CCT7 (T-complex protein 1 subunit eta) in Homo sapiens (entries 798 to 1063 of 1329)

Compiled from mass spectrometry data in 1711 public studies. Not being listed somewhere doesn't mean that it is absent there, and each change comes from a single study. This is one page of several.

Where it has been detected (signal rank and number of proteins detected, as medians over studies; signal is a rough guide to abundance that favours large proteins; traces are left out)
* semen; no. 380 of 1300 (2 studies, 320 to 450)
* glomerulus; no. 470 of 1800 (4 studies, 360 to 1400)
* visceral adipose tissue; no. 520 of 2300 (3 studies, 480 to 790)
* tumor interstitial fluid; no. 520 of 2200 (1 study)
* sural nerve; no. 340 of 920 (1 study)
* HMC3 cells; no. 990 of 8100 (2 studies, 200 to 1800)
* kidney; no. 580 of 2700 (10 studies, middle half 460 to 640)
* esophagus; no. 580 of 2800 (6 studies, 260 to 1100)
* amygdala; no. 460 of 1700 (1 study)
* olfactory mucosa; no. 650 of 3300 (1 study)
* gingival crevicular fluid (Homo sapiens with microbial community); no. 560 of 2500 (1 study)
* stratum corneum; no. 670 of 3500 (1 study)
* lung; no. 630 of 3100 (11 studies, middle half 390 to 770)
* anterior lens capsule; no. 850 of 5500 (1 study)
* amnion; no. 530 of 2100 (1 study)
* esophageal epithelium; no. 570 of 2500 (1 study)
* IMR-90 cells; no. 1000 of 7500 (1 study)
* pancreatic tumor stroma; no. 510 of 1900 (1 study)
* circulating osteoprogenitor cells; no. 640 of 2900 (1 study)
* maternal-fetal contact region; no. 420 of 1200 (1 study)
* exocrine pancreas; no. 910 of 5800 (2 studies, 710 to 1100)
* uterine fluid; no. 590 of 2400 (1 study)
* bone marrow plasma cells; no. 850 of 4900 (2 studies, 260 to 1400)
* menstrual blood-derived mesenchymal stem cells; no. 440 of 1300 (1 study)
* leukocytes; no. 360 of 880 (1 study)
* EBC-1 cells; no. 870 of 5000 (2 studies, 640 to 1100)
* bronchoalveolar lavage fluid; no. 550 of 2000 (3 studies, 540 to 1200)
* CHP-212 cells; no. 540 of 1900 (1 study)
* B cells; no. 670 of 2900 (3 studies, 570 to 840)
* carotid artery; no. 580 of 2200 (1 study)
* bone marrow; no. 780 of 3800 (2 studies, 360 to 1200)
* ovary; no. 760 of 3600 (2 studies, 600 to 920)
* QH cells; no. 760 of 3500 (1 study)
* hepatocyte spheroids; no. 720 of 3200 (3 studies, 470 to 840)
* endometrial organoids; no. 420 of 1100 (1 study)
* glomeruli; no. 800 of 3800 (2 studies, 730 to 870)
* femoral artery; no. 780 of 3600 (1 study)
* metastatic pancreatic ductal adenocarcinoma tumor; no. 1100 of 7000 (1 study)
* heart left ventricle; no. 720 of 3100 (5 studies, 430 to 960)
* medulla oblongata; no. 710 of 2900 (1 study)
* carotid atherosclerotic plaque; no. 720 of 3000 (2 studies, 720 to 730)
* lymph node; no. 590 of 2000 (1 study)
* aortic valve; no. 840 of 3800 (1 study)
* breast lobules; no. 410 of 900 (1 study)
* bile; no. 620 of 2000 (2 studies, 580 to 670)
* colon submucosa/wall; no. 760 of 3000 (1 study)
* subcutaneous adipose tissue; no. 770 of 3100 (4 studies, 440 to 1200)
* breast milk; no. 300 of 460 (1 study)
* amniotic fluid cells; no. 730 of 2700 (1 study)
* fibroblastic foci; no. 630 of 2000 (2 studies, 590 to 680)
* endometrium; no. 890 of 4000 (1 study)
* mural thrombus; no. 590 of 1700 (1 study)
* lung alveoli; no. 590 of 1700 (1 study)
* diffuse intrinsic pontine glioma cells; no. 730 of 2600 (1 study)
* skeletal muscle fibers; no. 690 of 2300 (6 studies, 38 to 1100)
* mature scar; no. 540 of 1400 (1 study)
* lymph node perfusate; no. 560 of 1500 (1 study)
* interventricular septum; no. 1100 of 5400 (1 study)
* gingiva; no. 560 of 1400 (1 study)
* tonsil; no. 890 of 3600 (2 studies, 610 to 1200)
* infrarenal aorta; no. 720 of 2300 (1 study)
* mammary xenograft tumor (Homo sapiens with Mus musculus); no. 1400 of 8100 (1 study)
* saliva; no. 520 of 1200 (1 study)
* type 1 skeletal muscle fibers; no. 660 of 1900 (1 study)
* drain fluid; no. 590 of 1500 (1 study)
* skeletal muscle; no. 720 of 2200 (15 studies, middle half 650 to 850)
* pancreatic stroma; no. 700 of 2000 (1 study)
* uterosacral ligament; no. 470 of 870 (1 study)
* surgical drain fluid; no. 660 of 1700 (1 study)
* epithelium overlying fibroblastic foci; no. 810 of 2500 (1 study)
* right ventricle myocardium; no. 820 of 2600 (1 study)
* sputum; no. 760 of 2200 (2 studies, 500 to 1000)
* abdominal aorta; no. 400 of 600 (1 study)
* heart; no. 880 of 2800 (5 studies, 280 to 1500)
* left ventricle myocardium; no. 880 of 2700 (2 studies, 700 to 1100)
* tear fluid and conjunctival cells; no. 560 of 1100 (1 study)
* nasal secretions; no. 640 of 1400 (1 study)
* mature monocyte-derived dendritic cells (Homo sapiens with human herpesvirus 1); no. 1100 of 3800 (1 study)
* type 2 skeletal muscle fibers; no. 750 of 1900 (1 study)
* dental pulp; no. 510 of 870 (1 study)
* follicular fluid; no. 550 of 980 (1 study)
* seminal vesicle; no. 750 of 1800 (1 study)
* mammary gland; no. 540 of 950 (1 study)
* thyroid; no. 780 of 1900 (3 studies, 680 to 830)
* infected red blood cells (Plasmodium falciparum with Homo sapiens); no. 780 of 1900 (1 study)
* hepatic progenitor cells; no. 1000 of 3400 (1 study)
* anus; no. 910 of 2600 (1 study)
* ileal surface epithelium; no. 590 of 1100 (1 study)
* epiretinal membrane; no. 620 of 1200 (1 study)
* lung adenocarcinoma cells; no. 1400 of 5600 (3 studies, 730 to 2700)
* muscle-tendon tissue; no. 1000 of 3000 (1 study)
* myocardium; no. 1000 of 2800 (1 study)
* saliva (microbial community with Homo sapiens); no. 640 of 1100 (1 study)
* hepatocyte-like cells; no. 1100 of 3300 (1 study)
* teratoma; no. 1100 of 3400 (1 study)
* duodenum; no. 770 of 1500 (1 study)
* tubulointerstitium; no. 720 of 1300 (1 study)
* intracellular in epithelial cells (Pseudomonas aeruginosa with Homo sapiens); no. 1300 of 4200 (1 study)
* placenta; no. 820 of 1600 (3 studies, 360 to 1000)
* melanoma tumor; no. 1100 of 2700 (1 study)
* occipital artery; no. 1400 of 4200 (1 study)
* appendix; no. 990 of 2000 (1 study)
* intestine; no. 1100 of 2400 (2 studies, 1000 to 1200)
* temporal artery; no. 1500 of 4200 (1 study)
* alveoli; no. 890 of 1400 (1 study)
* outer annulus fibrosus; no. 940 of 1500 (1 study)
* spleen; no. 1400 of 3200 (1 study)
* urine; no. 1200 of 2300 (3 studies, 660 to 1700)
* trigeminal ganglion; no. 1300 of 2300 (1 study)
* AML blasts; no. 2100 of 5800 (2 studies, 300 to 3900)

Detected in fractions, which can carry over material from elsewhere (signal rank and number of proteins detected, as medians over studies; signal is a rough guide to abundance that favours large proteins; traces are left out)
* primary NK cells, extracellular vesicles; no. 30 of 1700 (1 study)
* K562 cells, NP-40-soluble fraction; no. 54 of 5400 (1 study)
* HEK293T cells, microsomes; no. 79 of 6400 (1 study)
* HEK293 cells, cytosol; no. 50 of 2200 (2 studies, 34 to 66)
* HEK293F cells, cytoplasm; no. 86 of 5700 (1 study)
* NCI-H358 cells in decellularized lung scaffold, extracellular matrix extract (Homo sapiens with Rattus norvegicus); no. 62 of 3000 (1 study)
* NGP cells, plasma membrane; no. 87 of 5500 (1 study)
* HEK293F cells, cytosol; no. 68 of 2900 (1 study)
* MT-2 cells, culture medium (Homo sapiens with human T-lymphotropic virus 1); no. 37 of 830 (1 study)
* MIHA cells, extracellular vesicles; no. 56 of 1800 (1 study)
* HCT116 cells, cytoplasm; no. 74 of 3000 (2 studies, 69 to 80)
* HIPEC cells, extracellular vesicles (Homo sapiens with Human betaherpesvirus 5); no. 71 of 2300 (1 study)
* pancreatic cancer cell lines, culture medium; no. 97 of 4100 (1 study)
* Huh7 cells, cytoplasm; no. 120 of 5700 (1 study)
* Jurkat cells, extracellular vesicles; no. 88 of 3100 (2 studies, 51 to 130)
* LoVo cells, extracellular vesicles; no. 71 of 2000 (1 study)
* lung cancer cell lines, culture medium; no. 100 of 4100 (1 study)
* MOLM-14 cells, extracellular vesicles; no. 86 of 2800 (1 study)
* Expi293F cells, extracellular vesicles; no. 87 of 2900 (1 study)
* MIA PaCa-2 cells, membranes; no. 80 of 2300 (1 study)
* HEK293 cells, soluble fraction; no. 110 of 4300 (1 study)
* HF-TERT fibroblasts, cell surface (Homo sapiens with human cytomegalovirus); no. 71 of 1700 (1 study)
* HEK293T cells, lysosomes; no. 90 of 2700 (1 study)
* K562 cells, extracellular vesicles; no. 76 of 1700 (2 studies, 52 to 100)
* HEK293T cells, gel filtration complex fractions; no. 72 of 1500 (1 study)
* iPSC-derived cortical neurons, insoluble fraction; no. 110 of 3200 (1 study)
* MHCCLM3 cells, extracellular vesicles; no. 77 of 1500 (1 study)
* KE-37 cells, centrosomes; no. 110 of 3000 (1 study)
* colorectal cancer cell lines, culture medium; no. 130 of 4100 (1 study)
* MHCC97L cells, extracellular vesicles; no. 79 of 1500 (1 study)
* U937 cells, culture medium; no. 95 of 2100 (1 study)
* SiHa cells, cytoplasm; no. 100 of 2200 (1 study)
* MCF-12F cells, mitochondria; no. 100 of 2100 (1 study)
* fibroblasts, cytosol; no. 180 of 6100 (1 study)
* U2OS cells, mitochondria-enriched membranes; no. 140 of 3900 (1 study)
* HEK293T cells, FUS droplets; no. 110 of 2400 (1 study)
* PLB-985 cells, extracellular vesicles (Homo sapiens with Aspergillus fumigatus); no. 91 of 1500 (1 study)
* Huh7 cells, culture medium; no. 88 of 1400 (1 study)
* LAPC-4 cells, extracellular vesicles; no. 180 of 5600 (1 study)
* KM12L4a cells, culture medium; no. 130 of 2700 (1 study)
* fibroblasts, organelles; no. 200 of 6700 (1 study)
* PLB-985 cells, extracellular vesicles; no. 94 of 1500 (1 study)
* brain microvascular endothelial cells, extracellular vesicles (Homo sapiens with Escherichia coli); no. 84 of 1200 (1 study)
* HCT116 cells, extracellular vesicles; no. 100 of 1800 (1 study)
* fibroblasts, cytosol (Homo sapiens with Murine respirovirus); no. 190 of 5900 (1 study)
* fibroblasts, organelles (Homo sapiens with Murine respirovirus); no. 200 of 6700 (1 study)
* BLaER1 cells, chromatin; no. 170 of 4800 (1 study)
* HIPEC cells, extracellular vesicles; no. 120 of 2200 (1 study)
* SUIT-2 cells, culture medium; no. 110 of 1900 (1 study)
* MDA-MB-231 cells, mitochondria; no. 120 of 2100 (1 study)
* RL95-2 cells, extracellular vesicles; no. 100 of 1400 (1 study)
* MDA-MB-231 cells, nucleus; no. 180 of 4600 (1 study)
* SK-OV-3 cells, extracellular vesicles; no. 93 of 1200 (1 study)
* HCT116 cells, membranes; no. 160 of 3100 (2 studies, 140 to 180)
* naive pluripotent stem cells, chromatin; no. 210 of 5600 (1 study)
* cancer-associated fibroblasts, culture medium; no. 180 of 4100 (1 study)
* HUVEC, culture medium; no. 160 of 3100 (1 study)
* MOLM-13 cells, mitochondria; no. 130 of 2100 (1 study)
* red blood cells, membranes; no. 82 of 770 (2 studies, 59 to 100)
* angular gyrus, Sarkosyl-soluble fraction; no. 200 of 4000 (1 study)
* AGS cells, extracellular vesicles; no. 120 of 1400 (1 study)
* fetal cortex cerebroids, cellular CHAPS-soluble fraction; no. 160 of 2700 (1 study)
* H522 cells, culture medium; no. 110 of 1300 (1 study)
* angular gyrus, sarkosyl-insoluble fraction; no. 270 of 7500 (1 study)
* kidney organoids, cellular fraction; no. 200 of 4100 (1 study)
* Ewing sarcoma xenograft tumors, plasma membrane (Homo sapiens with Mus musculus); no. 140 of 1800 (1 study)
* fibroblasts, mitochondria; no. 160 of 2300 (1 study)
* fetal cortex cerebroids, soluble ECM fraction; no. 170 of 2800 (1 study)
* LN-308 cells, culture medium; no. 110 of 1100 (1 study)
* fetal cortex cerebroids, insoluble extracellular matrix fraction; no. 170 of 2500 (1 study)
* T47D cells, mitochondria; no. 150 of 2100 (1 study)
* H1703 cells, culture medium; no. 110 of 1100 (1 study)
* MEG-01 cells, secretome; no. 170 of 2300 (1 study)
* PC-3 cells, membranes; no. 240 of 4600 (1 study)
* LoVo cells, culture medium; no. 170 of 2100 (1 study)
* BxPC-3 cells, extracellular vesicles; no. 220 of 3600 (2 studies, 86 to 360)
* BxPC-3 cells, extracellular vesicles (Homo sapiens with Rattus norvegicus); no. 120 of 960 (1 study)
* engineered vascular tissue, ECM-enriched extract (guanidine); no. 330 of 7800 (1 study)
* HEK293T cells, virus-like particles; no. 46 of 150 (1 study)
* HUVEC, extracellular matrix deposit; no. 150 of 1700 (1 study)
* HEK293T cells, culture medium; no. 150 of 1600 (1 study)
* brain microvascular endothelial cells, culture medium; no. 160 of 1700 (1 study)
* RKO cells, culture medium; no. 180 of 2200 (1 study)
* AGS cells, extracellular vesicles (Homo sapiens with Helicobacter pylori); no. 160 of 1600 (1 study)
* 16HBE14o- cells, extracellular vesicles; no. 110 of 830 (1 study)
* NB-EBC1 cells, plasma membrane; no. 280 of 5000 (1 study)
* PANC-1 cells, extracellular vesicles; no. 200 of 2500 (1 study)
* SH-SY5Y cells, extracellular neuromelanin-like granules; no. 170 of 1900 (1 study)
* vascular smooth muscle cells, extracellular vesicles; no. 200 of 2300 (2 studies, 71 to 330)
* MDA-MB-231 cells, culture medium; no. 220 of 2700 (3 studies, 130 to 510)
* virions (Human betaherpesvirus 5 with Homo sapiens); no. 200 of 2300 (2 studies, 160 to 240)
* JEG-3 cells, extracellular vesicles (Homo sapiens with Zika virus); no. 170 of 1600 (1 study)
* MDA-MB-231 cells, sheddome supernatant; no. 190 of 2100 (1 study)
* 16HBE14o- cells, microvesicles; no. 260 of 3800 (1 study)
* LNCaP cells, extracellular vesicles; no. 260 of 3800 (1 study)
* foreskin fibroblasts, cytoplasm; no. 330 of 5900 (1 study)
* HCT116 cells, culture medium; no. 210 of 2400 (2 studies, 180 to 240)
* A549 cells, early endosomes (Homo sapiens with Influenza A virus); no. 370 of 7400 (1 study)
* pancreatic cancer cell lines, nucleus; no. 230 of 2800 (1 study)
* BEAS-2B cells, cytoplasm; no. 270 of 3800 (1 study)
* cerebral cortex, synaptoneurosomes; no. 320 of 5400 (1 study)
* SW1573 cells, culture medium; no. 140 of 970 (1 study)
* kidney organoids, extracellular matrix; no. 270 of 3500 (1 study)
* MDA-MB-231 cells, cell surface; no. 96 of 450 (1 study)
* NCI-H2081 cells, culture medium; no. 170 of 1400 (1 study)
* iPSC-derived astrocytes, extracellular vesicles; no. 280 of 3600 (1 study)
* iPSC-derived astrocytes, extracellular vesicles (Homo sapiens with JC polyomavirus); no. 280 of 3600 (1 study)
* SH-SY5Y cells, mitochondria; no. 250 of 3000 (1 study)
* CD4+ T cells, extracellular vesicles; no. 150 of 1000 (1 study)
* HT-29 cells, extracellular vesicles; no. 220 of 2300 (1 study)
* PC-3 cells, extracellular vesicles; no. 280 of 3600 (1 study)
* U2OS cells, mitochondrial membranes; no. 280 of 3600 (1 study)
* HEK293 cells, culture medium; no. 210 of 1900 (2 studies, 120 to 290)
* HPDE cells, culture medium; no. 210 of 2000 (1 study)
* MDA-MB-468 cells, culture medium; no. 240 of 2400 (1 study)
* MCF-7 cells, extracellular vesicles; no. 220 of 2100 (3 studies, 120 to 290)
* Kelly cells, plasma membrane; no. 280 of 3400 (1 study)
* PNT2 cells, membranes; no. 260 of 3000 (1 study)
* HD-MB03 cells, nucleus; no. 220 of 2200 (1 study)
* MDA-MB-231 cells, cytosol; no. 320 of 4200 (1 study)
* cerebral cortex, microvessels; no. 380 of 6100 (1 study)
* retina, RIPA buffer extract; no. 330 of 4600 (1 study)
* engineered vascular tissue, soluble extract; no. 440 of 8100 (1 study)
* SW480 cells, extracellular vesicles; no. 200 of 1600 (2 studies, 140 to 260)
* iPSC-derived astrocytes, culture medium; no. 280 of 3100 (1 study)
* COLO 205 cells, extracellular vesicles; no. 230 of 2100 (1 study)
* retina, extracellular vesicles; no. 180 of 1300 (1 study)
* MIA PaCa-2 cells, culture medium; no. 260 of 2600 (2 studies, 250 to 260)
* glioblastoma cells, culture medium; no. 240 of 2300 (2 studies)
* PANC-1 cells, culture medium; no. 240 of 2200 (2 studies, 170 to 310)
* 16HBE14o- cells, microvesicles (Homo sapiens with Mycobacteroides abscessus); no. 340 of 4500 (1 study)
* HNSCC cell lines, culture medium; no. 280 of 3000 (1 study)
* pancreatic stellate cells, culture medium; no. 240 of 2100 (1 study)
* HEK293 cells, extracellular vesicles; no. 140 of 770 (1 study)
* breast cancer bone metastatic cells, Dact1 condensates; no. 170 of 1100 (1 study)
* brain microvascular endothelial cells, extracellular vesicles; no. 200 of 1500 (3 studies, 83 to 230)
* endothelial cells, extracellular vesicles; no. 180 of 1100 (1 study)
* MDA-MB-231 cells, membranes; no. 350 of 4300 (1 study)
* rhabdomyosarcoma cells, membranes; no. 360 of 4500 (1 study)
* A549 cells, late endosomes (Homo sapiens with Influenza A virus); no. 450 of 7200 (1 study)
* DiFi cells, extracellular nanoparticles; no. 200 of 1300 (1 study)
* HCT116 cells, mitochondria; no. 280 of 2700 (1 study)
* C91/PL cells, virions (Homo sapiens with Human T-lymphotropic virus 1); no. 250 of 2100 (1 study)
* pancreatic cancer cells, culture medium; no. 200 of 1300 (1 study)
* breast fibroblasts, extracellular vesicles; no. 180 of 1100 (1 study)
* virions (Zaire ebolavirus with Homo sapiens); no. 320 of 3300 (1 study)
* RPE1 cells, chromatin; no. 370 of 4600 (1 study)
* white matter, extracellular vesicles; no. 330 of 3500 (1 study)
* glioblastoma cells, mitochondria-associated membranes; no. 480 of 7500 (1 study)
* retina, lysis buffer extract; no. 370 of 4400 (1 study)
* THP-1 macrophages, culture medium; no. 160 of 820 (2 studies, 66 to 260)
* blood plasma, depleted of abundant proteins; no. 260 of 2200 (3 studies, 120 to 320)
* pancreatic cancer stem cells, culture medium; no. 210 of 1400 (1 study)
* red blood cells, membrane vesicles; no. 110 of 410 (1 study)
* NBL-S cells, plasma membrane; no. 390 of 4800 (1 study)
* trophectoderm stem cells, extracellular vesicles; no. 270 of 2300 (1 study)